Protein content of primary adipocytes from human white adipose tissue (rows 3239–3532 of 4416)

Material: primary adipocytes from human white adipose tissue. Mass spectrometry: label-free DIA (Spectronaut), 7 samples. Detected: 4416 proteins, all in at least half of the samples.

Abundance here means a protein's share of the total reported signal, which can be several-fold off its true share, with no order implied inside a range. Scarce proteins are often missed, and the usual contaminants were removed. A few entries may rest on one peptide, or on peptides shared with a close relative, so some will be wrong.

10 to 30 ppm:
* AAMP
* AASDHPPT
* ACBD5
* ACIN1
* ACOT8
* ACVR1C
* AFDN
* AFG2A
* AFG2B
* AGO2
* AGO3
* AMACR
* ANAPC2
* AP3S1
* AP5M1
* ARFGAP2
* ARHGAP10
* ARMC8
* ASMTL
* ATE1
* ATG12
* ATG3
* ATG7
* ATP6AP2
* ATP6V1H
* BAD
* BCCIP
* BCL2L2
* BECN1
* BLTP3A
* BNIP2
* BORCS7
* BSDC1
* C1orf50
* CAMSAP1
* CASP4
* CASP6
* CCAR1
* CCDC47
* CD38
* CDC23
* CDK16
* CHD4
* CIAO1
* CIRBP
* CLASP1
* CNOT2
* CNOT7
* CNPY2
* COG5
* COPRS
* CORO7
* CPSF6
* CREG1
* CSRP1
* CTPS2
* CYB5R2
* CYGB
* DAAM1
* DAB2
* DAPK2
* DCP1A
* DCTN6
* DDX23
* DFFA
* DHRSX
* DKC1
* DNAJC25
* DNAJC8
* ECM2
* EFNB1
* EIF4A3
* EIF4E2
* ELMO2
* EMC9
* EPS8
* EPX
* ERBIN
* ERLIN1
* ETFRF1
* EWSR1
* EXOC5
* EZR
* F5
* FAF2
* FAIM
* FAM114A2
* FARP2
* FBXO7
* FGA
* FHIP2A
* FKBP14
* FLII
* FMNL3
* FRYL
* FUCA2
* GADD45GIP1
* GALNT2
* GAR1
* GBA1
* GDAP2
* GDPGP1
* GMDS
* GNPAT
* GOLGA5
* GORASP1
* GSK3B
* HGSNAT
* HMBS
* HSD3B7
* HSPA13
* IFI35
* IFIT1
* IFT27
* IGBP1
* IGKV3-20
* IKBKB
* IPO9
* IRF2BPL
* IRS1
* ITGA5
* JPT1
* KIRREL1
* KTI12
* LARP6
* LCMT1
* LCP1
* LRIG1
* LTF
* LTN1
* LYRM4
* LZIC
* MAD1L1
* MAPK9
* MAPKAPK2
* MBNL1
* MIF4GD
* MIOS
* MKRN2
* MLX
* MMP9
* MON2
* MOSPD2
* MOV10
* MPP7
* MROH1
* MRPL1
* MRPL19
* MRPL20
* MRPL22
* MRPL38
* MRPL55
* MRPS31
* MRPS5
* MTR
* MYBBP1A
* MYO1B
* NARS2
* NAV1
* NAXE
* NBN
* NEMF
* NFIX
* NME6
* NOP58
* NPC2
* NRBP2
* NRCAM
* NUDT16L1
* NUDT21
* NUDT4B/NUDT4
* NUMB
* NUP98
* OPTN
* OSBPL9
* PAAF1
* PACSIN2
* PAFAH2
* PCM1
* PDE12
* PDK4
* PDXDC1
* PFKFB3
* PGS1
* PHKB
* PKD2
* PLEK
* PLOD1
* PNMA8B
* PNN
* PNPLA6
* POFUT2
* POLR2B
* POLR2E
* PPIC
* PPID
* PPP1R12C
* PPP2R1B
* PPP4C
* PRPS1
* PRRC2C
* PTPRG
* PXN
* RABEP1
* RALGAPB
* RANBP10
* RARRES2
* RB1CC1
* RBM12
* RBM39
* RCC2
* RENBP
* RIPK1
* RMC1
* RNF20
* RPA2
* RPTOR
* RRP9
* RSL1D1
* RTL8C
* SBF1
* SCFD1
* SCOC
* SCRN3
* SDF4
* SEC24B
* SEH1L
* SERPINA3
* SETMAR
* SF3B6
* SFXN5
* SHTN1
* SLC12A2
* SLC2A5
* SLC43A2
* SLC4A1
* SLMAP
* SMIM1
* SMIM7
* SMPD4
* SMU1
* SNRNP40
* SNX21
* SNX4
* SPAG7
* SPG7
* SPHK2
* SRA1
* SRP19
* SRRT
* SRSF6
* STARD3NL
* STEAP1
* STEAP4
* STMN1
* STRIP1
* STX10
* SUPT16H
* SVIL
* SYNE1
* SYNRG
* TAB1
* TCIRG1
* TFB1M
* TJP1
* TLR3
* TM9SF4
* TMBIM6
* TMEM30A
* TRAPPC10
* TRAPPC12
* TRAPPC13
* TRIM16
* TRIM32
* TRIR
* TSSC4
* TXLNG
* UBAC2
* UBE2R2
* UBTD2
* UPF2
* USP19
* USP4
* USP47
* VPS11
* VPS13A
* VPS37A
* VPS52
* WASHC3
* WDR11
* WIPF2
* YBX1
* ZC3HAV1
* ZNF185